== LOC100282053, S-formylglutathione hydrolase in Zea mays ==

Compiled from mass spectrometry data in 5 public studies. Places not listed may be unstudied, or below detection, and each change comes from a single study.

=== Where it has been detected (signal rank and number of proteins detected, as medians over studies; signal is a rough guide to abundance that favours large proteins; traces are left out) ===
root | rank 1000 of 3700 (2 studies, 1000 to 1100)
leaf | rank 820 of 1500 (3 studies, 740 to 1100)

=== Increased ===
leaves of popcorn maize seedlings of the osmotic-tolerant inbred line 1824-2; PEG osmotic stress vs control in tolerant line: 1.6-fold (n=3)